== PRSS8 – Prostasin in Homo sapiens ==

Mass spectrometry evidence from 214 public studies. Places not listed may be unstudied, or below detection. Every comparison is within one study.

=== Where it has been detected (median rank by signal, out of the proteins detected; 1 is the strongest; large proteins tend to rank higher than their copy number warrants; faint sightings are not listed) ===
* seminal plasma	#55 of 780 (1 study)
* semen	#78 of 1300 (2 studies, 64 to 92)
* 3D intestinal model	#94 of 1100 (1 study)
* 3D intestinal model (Homo sapiens with Entamoeba histolytica)	#100 of 1200 (1 study)
* urine	#170 of 930 (14 studies, middle half 150 to 200)
* tear fluid	#270 of 2400 (7 studies, 160 to 1400)
* stratum corneum	#360 of 3500 (1 study)
* amniotic fluid	#270 of 1700 (2 studies, 180 to 360)
* jejunal enteroids	#570 of 6700 (1 study)
* feces	#190 of 610 (1 study)
* ACH-3P cells	#400 of 2600 (1 study)
* saliva	#240 of 630 (10 studies, middle half 170 to 310)
* intestinal epithelial cell monolayers	#740 of 5500 (1 study)
* prostate	#500 of 2500 (1 study)
* intestinal organoid monolayers (Homo sapiens with microbial community)	#820 of 6300 (1 study)
* sputum	#440 of 1800 (3 studies, 230 to 850)
* tear fluid and conjunctival cells	#360 of 1100 (1 study)
* embryo	#380 of 1200 (1 study)
* thyroid	#610 of 2200 (1 study)
* buccal epithelial cells	#280 of 440 (1 study)
* vagina (microbial community with Homo sapiens)	#320 of 520 (1 study)
* bronchoalveolar lavage fluid	#680 of 1900 (4 studies, 470 to 1100)
* enteroids	#1300 of 6300 (1 study)
* sperm	#990 of 3300 (8 studies, middle half 670 to 1300)
* maternal-fetal contact region	#630 of 1200 (1 study)
* bronchial epithelial cells (Homo sapiens with Severe acute respiratory syndrome coronavirus 2)	#1400 of 5400 (1 study)
* ocular surface	#790 of 1600 (1 study)
* bile	#900 of 2000 (2 studies, 840 to 970)
* BeWo b30 cells	#1300 of 4000 (1 study)
* bronchial epithelial cells (Homo sapiens with Severe acute respiratory syndrome-related coronavirus)	#1600 of 5400 (1 study)
* 1411H cells	#1000 of 2100 (1 study)
* uterine fluid	#1200 of 2400 (1 study)
* organotypic epidermis	#2000 of 6700 (1 study)
* rectal cancer	#1600 of 4000 (1 study)
* nasal secretions	#930 of 1400 (1 study)
* DLD-1 cells	#2400 of 8900 (3 studies, 1400 to 4800)
* liver metastasis	#2300 of 7000 (1 study)
* choroid plexus organoids	#2100 of 6300 (1 study)
* ABC-1 cells	#1600 of 3300 (1 study)
* thyroid gland	#1800 of 4100 (2 studies, 810 to 2900)
* bronchial epithelial cells	#2100 of 5500 (1 study)
* H441 cells	#2500 of 7600 (3 studies, 1400 to 3700)
* placenta	#1300 of 2100 (2 studies, 940 to 1700)
* skin organoid epidermis	#2400 of 7100 (1 study)
* Caco-2 cells	#2000 of 4500 (3 studies, 460 to 2900)
* NUGC-4 cells	#1400 of 2300 (1 study)
* iPSC-derived cardiomyocytes	#2800 of 8600 (2 studies, 1700 to 3900)
* patient-derived tumoroids	#2500 of 6600 (1 study)
* stem cell-derived islets	#2200 of 4700 (1 study)
* Calu-3 cells	#2700 of 7400 (1 study)
* RERF-LC-KJ cells	#1900 of 3300 (1 study)
* SU.86.86 cells	#2900 of 7900 (1 study)
* Caco-2 cells (Homo sapiens with Severe acute respiratory syndrome coronavirus 2)	#2600 of 6100 (2 studies, 2000 to 3200)
* MCF10A cells	#2900 of 7200 (5 studies, 1300 to 4900)
* colon goblet cells	#2900 of 6800 (1 study)
* hESC-derived organoids	#3000 of 7200 (1 study)
* keratinocytes	#2300 of 4100 (2 studies, 2100 to 2500)
* Calu-3 cells (Homo sapiens with Severe acute respiratory syndrome coronavirus 2)	#2800 of 5700 (2 studies, 1800 to 3700)
* HT-29 cells	#3600 of 9400 (2 studies, 2700 to 4600)
* A431 cells	#3400 of 7900 (1 study)
* jejunal enterocytes	#3000 of 6200 (1 study)
* jejunal mucosa	#3100 of 6400 (1 study)
* colorectal cancer organoids	#3200 of 6400 (1 study)
* trophectoderm-like cells	#3700 of 8600 (1 study)
* breast	#3400 of 7300 (1 study)
* colorectal tumor	#4000 of 10000 (1 study)
* induced pluripotent stem cells	#3600 of 7800 (9 studies, middle half 3100 to 4600)
* HCC1937 cells	#2700 of 4100 (1 study)
* MDA-MB-415 cells	#2700 of 4000 (1 study)
* SW1463 cells	#4000 of 8600 (1 study)
* BT-20 cells	#2700 of 4000 (1 study)
* ovarian tumor	#3700 of 7300 (3 studies, 3300 to 4300)
* embryonic stem cells	#3700 of 7200 (5 studies, 2800 to 6100)
* MCF-7 cells	#3500 of 6400 (11 studies, middle half 2800 to 3800)
* N/TERT-1 keratinocytes	#3600 of 6900 (1 study)
* SK-BR-3 cells	#3000 of 4500 (2 studies, 2200 to 3700)
* prostate cancer cells	#3800 of 7100 (3 studies, 920 to 4100)
* CaOV3 cells	#3200 of 5000 (1 study)
* HepG2 cells	#3800 of 7000 (4 studies, 2100 to 4600)
* LS1034 cells	#4100 of 7900 (1 study)
* Merkel cell carcinoma xenograft tumor (Homo sapiens with Mus musculus)	#4800 of 11000 (1 study)
* MDA-MB-468 cells	#4800 of 11000 (1 study)
* HPAF-II cells	#3400 of 4900 (1 study)
* pancreatic duct-like organoids	#3400 of 5200 (2 studies, 2700 to 4200)
* placenta barrier model	#4100 of 7000 (1 study)
* LNCaP cells	#4000 of 6700 (3 studies, 1600 to 5300)
* MCF7 and T47D cells	#4200 of 7400 (1 study)
* prostate cancer organoids	#4100 of 7100 (1 study)
* head and neck squamous cell carcinoma tumor	#4700 of 9200 (1 study)
* blastocyst	#3800 of 5800 (1 study)
* HCT116 cells	#4500 of 7900 (4 studies, 2800 to 4700)
* transplanted colon organoids	#4200 of 6700 (1 study)
* COR-L24 cells	#4700 of 8500 (1 study)
* LNCaP AI cells	#4300 of 6700 (1 study)
* KYSE-270 cells	#4800 of 8300 (1 study)
* gastric cancer cell lines	#4600 of 7500 (1 study)
* T47D cells	#4400 of 6400 (2 studies, 4100 to 4600)
* lung tumor	#4600 of 6800 (2 studies, 4300 to 4800)
* lung	#4800 of 7300 (4 studies, 2500 to 6800)
* Huh7 cells	#4900 of 7200 (1 study)
* embryoid bodies	#5800 of 9500 (1 study)
* K562 cells	#5100 of 7500 (1 study)
* colon organoids	#5200 of 7500 (1 study)
* LS180 cells	#6400 of 11000 (1 study)
* cultured cancer cells	#5700 of 8300 (1 study)

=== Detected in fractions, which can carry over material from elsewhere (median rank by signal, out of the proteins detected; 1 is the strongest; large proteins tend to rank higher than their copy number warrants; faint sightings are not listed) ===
* K562 cells, SMA-resistant membranes	#54 of 710 (1 study)
* Caco-2 cells, extracellular vesicles	#120 of 1700 (1 study)
* Caco-2 cells, culture medium	#140 of 2100 (2 studies, 130 to 140)
* MCF10A cells, extracellular vesicles	#150 of 2100 (1 study)
* kidney organoids, cell surface	#63 of 350 (1 study)
* seminal plasma, extracellular vesicles	#170 of 2200 (1 study)
* urine, extracellular vesicles	#170 of 1700 (7 studies, 89 to 450)
* endometrial tumor, extracellular vesicles	#120 of 900 (1 study)
* nasal epithelial cells, mucus	#300 of 4000 (1 study)
* amniotic fluid, extracellular vesicles	#280 of 3400 (3 studies, 120 to 370)
* Man-13 embryonic stem cells, culture medium	#260 of 2300 (1 study)
* bronchial epithelial cells, mucus	#350 of 4000 (1 study)
* bronchoalveolar lavage fluid, depleted of abundant proteins	#150 of 720 (1 study)
* colorectal cancer organoids, culture medium	#400 of 3700 (1 study)
* Caco-2 cells, membranes	#350 of 2600 (1 study)
* amniotic fluid, depleted of abundant proteins (Homo sapiens with Human cytomegalovirus)	#220 of 960 (1 study)
* 1411H cells, culture medium	#280 of 990 (1 study)
* induced pluripotent stem cells, culture medium	#400 of 1600 (1 study)
* LS1034 cells, culture medium	#760 of 5700 (1 study)
* N/TERT keratinocytes, cell surface	#550 of 2800 (1 study)
* BxPC-3 cells, culture medium	#550 of 2600 (1 study)
* pancreatic cancer cell lines, cell surface	#740 of 3600 (1 study)

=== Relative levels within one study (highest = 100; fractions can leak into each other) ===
* breast cancer cell lines 100, stomach cancer cell lines 73, upper aerodigestive tract cancer cell lines 72, esophagus cancer cell lines 71, down to skin cancer cell lines 7
* HCC70 cells 100, HCC1187 cells 77, SK-BR-3 cells 75, MCF7 cells 57, down to BT-549 cells 28
* HCC1419 cells 100, MCF7 cells 51, T47D cells 49, BT-20 cells 36, down to MDA-MB-157 cells 21
* SUM185PE cells 100, HCC1937 cells 41, MDA-MB-453 cells 37, HCC2157 cells 33, down to BT-549 cells 26
* SU.86.86 cells 100, COR-L24 cells 39, KYSE-270 cells 34
* Caco-2 cells membranes 100, SK-BR-3 cells membranes 27, PNT2 cells membranes 8
* induced pluripotent stem cells 100
* HuH-6 cells 100, SNU-182 cells 46, HLF cells 5, Huh7 cells 4, down to Hep3B cells 1
* MCF7 cells 100, A431 cells 36, K562 cells 10
* LNCaP cells 100, MCF7 cells 17, HepG2 cells 9
* Huh-6 cells 100, SNU-182 cells 46, HLF cells 5, Huh7 cells 4, down to Hep3B cells 1

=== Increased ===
* gefitinib (48 h) vs untreated, both with control siRNA [human A431 epidermoid carcinoma cells]: 1.4× (n=3)
* SARS-CoV-2 infection vs mock, both vehicle-treated [primary normal human bronchial epithelial cells (NHBE) grown in culture]: 2.1× (n=6)
* differentiated cells vs stem cells [differentiated epithelial cells of human colon organoids grown in vitro vs stem cells of human colon organoids grown in vitro]: 2.1× (n=3)
* goblet cells vs stem cells [goblet cells of human colon organoids grown in vitro vs stem cells of human colon organoids grown in vitro]: 1.5× (n=3)
* embryoid body differentiation vs undifferentiated stem cells [embryoid bodies differentiated from human HS980 embryonic stem cells vs human HS980 embryonic stem cells]: 1.5× (n=3)
* Q-VD-OPh vs DMSO vehicle [normal human epidermal keratinocytes cultured from neonatal foreskin]: 1.9× (n=3)
* iPSC 201B7 vs parental dermal fibroblasts [human induced pluripotent stem cells 201B7 vs human dermal fibroblasts HDF1388 in culture]: quantified only in iPSC (n=3)
* day 17 of differentiation vs day 0 [human induced pluripotent stem cells differentiated into keratinocytes in culture]: 2.3× (n=5)
* day 7 of differentiation vs day 0 iPSCs [human Ff-I01 iPSCs differentiated into hepatocyte-like cells in 2D culture]: 1.6× (n=3)
* day 9 of differentiation vs day 0 iPSCs [human Ff-I01 iPSCs differentiated into hepatocyte-like cells in 2D culture]: 1.5× (n=3)
* day 11 of differentiation vs day 0 iPSCs [human Ff-I01 iPSCs differentiated into hepatocyte-like cells in 2D culture]: 2.4× (n=3)
* day 13 of differentiation vs day 0 iPSCs [human Ff-I01 iPSCs differentiated into hepatocyte-like cells in 2D culture]: 4× (n=3); this study has 2 more such comparisons
* basal-out suspension culture vs Matrigel culture, both in differentiation medium for 6 days [human jejunal enteroids derived from adult stem cells]: 2.4× (n=4)
* 10 nM R1881 vs ethanol vehicle [human LNCaP cells grown in charcoal-stripped serum medium]: 2.3× (n=3)
* long-term estrogen-deprived (LTED) cells in their own estrogen-free medium vs parental cells in normal medium [human MCF7 breast cancer cells]: 2.5× (n=3)
* PDIA1 knockdown vs scrambled control [human prostate cancer cells]: 3.8× (n=5)
* 6 months after non-surgical periodontal treatment vs before treatment [saliva of adults with stage III grade C periodontitis]: 2.2× (n=10)
* primary ciliary dyskinesia vs cystic fibrosis before therapy [sputum of adults and adolescents]: 2.2× (n=29)
* hypoxia vs normoxia, both at pH 7.4 [human SW1222 colorectal cancer cells]: 2× (n=3)
* hypoxia vs normoxia, both at pH 6.4 [human SW1222 colorectal cancer cells]: 5.1× (n=3)
* acidic pH 6.4 vs pH 7.4, both in hypoxia [human SW1222 colorectal cancer cells]: 3.1× (n=3)

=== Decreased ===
* 22Rv1 prostate cancer cells vs benign RWPE-1 cells, both in MEM [human 22Rv1 prostate cancer cells vs human RWPE-1 benign prostate epithelial cells]: 3.3× (n=3)
* SARS-CoV-2 infection (24 h) vs mock [human Calu-3 cells]: 1.9× (n=3)
* cortical organoids (IDMA medium) vs undifferentiated iPSCs [10-week cortical organoids differentiated from human induced pluripotent stem cells vs human induced pluripotent stem cells (UCLiOO017-A-1 line)]: quantified only in iPSC (n=3)
* day 2 vs day 0 of neuronal differentiation [H9 human embryonic stem cells differentiating into induced neurons by NGN2 induction]: 4.2× (n=2)
* day 4 vs day 0 of neuronal differentiation [H9 human embryonic stem cells differentiating into induced neurons by NGN2 induction]: 18× (n=2)
* day 6 vs day 0 of neuronal differentiation [H9 human embryonic stem cells differentiating into induced neurons by NGN2 induction]: 24× (n=2)
* day 8 vs day 0 of neuronal differentiation [H9 human embryonic stem cells differentiating into induced neurons by NGN2 induction]: 26× (n=2); this study has 2 more such comparisons
* day 7 of neuronal induction vs undifferentiated iPSCs [human iPSC-derived cells carrying doxycycline-inducible NGN2, cultured feeder-free]: quantified only in iPSC (n=3)
* day 14 of neuronal induction vs undifferentiated iPSCs [human iPSC-derived cells carrying doxycycline-inducible NGN2, cultured feeder-free]: quantified only in iPSC (n=3)
* day 60 vs day 5 of maturation, wild type [human iPSC-derived cardiomyocytes]: quantified only in WT day 5 (n=3)
* day 60 vs day 5 of maturation, cTnC D65A mutant [human iPSC-derived cardiomyocytes]: quantified only in D65A day 5 (n=3)
* iPSC-derived endothelial cells (day 21) vs undifferentiated iPSCs [human iPSC-derived endothelial cells vs human induced pluripotent stem cells]: quantified only in iPSC (n=3)
* passage 0 vs day 17 of differentiation [human induced pluripotent stem cells differentiated into keratinocytes in culture]: 1.9× (n=5)
* day 3 of neuronal differentiation vs undifferentiated iPSCs [human KOLF2.1J iPSCs differentiated into neurons in culture]: quantified only in day 0 (n=5)
* day 7 of neuronal differentiation vs undifferentiated iPSCs [human KOLF2.1J iPSCs differentiated into neurons in culture]: quantified only in day 0 (n=5)
* day 10 of neuronal differentiation vs undifferentiated iPSCs [human KOLF2.1J iPSCs differentiated into neurons in culture]: quantified only in day 0 (n=5)
* day 14 of neuronal differentiation vs undifferentiated iPSCs [human KOLF2.1J iPSCs differentiated into neurons in culture]: quantified only in day 0 (n=5)
* hepatocellular carcinoma vs intrahepatic cholangiocarcinoma on normal liver [fresh-frozen tumour tissue from patients with liver or bile duct cancers]: 6.3× (n=6)
* squamous cell carcinoma vs adenocarcinoma [early-stage non-small cell lung cancer tumours]: 1.5× (n=32)
* large cell carcinoma vs adenocarcinoma [early-stage non-small cell lung cancer tumours]: 1.3× (n=22)
* large cell neuroendocrine carcinoma vs adenocarcinoma [early-stage non-small cell lung cancer tumours]: 1.9× (n=10)
* PC3 prostate cancer cells vs benign RWPE-1 cells, both in MEM [human PC3 prostate cancer cells vs human RWPE-1 benign prostate epithelial cells]: 2.3× (n=3)
* KSFM vs MEM culture medium in RWPE-1 cells [human RWPE-1 benign prostate epithelial cells]: 2.4× (n=3)
* CKD stage 5 vs healthy controls [urine of adult people]: 10× (n=6)
* CKD stage 5 vs CKD stage 1 [urine of adult people]: 14× (n=9)

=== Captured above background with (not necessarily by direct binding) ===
* Ac4GalNAz-labelled pull-down vs vehicle (DMSO) pull-down [streptavidin pull-downs of newly synthesized extracellular matrix proteins from human NCI-H358 lung carcinoma cell tumoroids]: quantified only in tumoroid Ac4GalNAz (n=4)
* basolateral biotinylated pull-down vs non-biotinylated background [NeutrAvidin pull-downs from polarized human T84 cell monolayers on transwell inserts]: 15× (n=4)

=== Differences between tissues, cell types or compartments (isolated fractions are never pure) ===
* supermeres vs extracellular vesicle pellet, 3D culture [conditioned medium of human DiFi colorectal cancer cells]: 4.9× higher (n=3)
* HUVECs vs iPSCs [Homo sapiens]: quantified only in iPSC (n=3)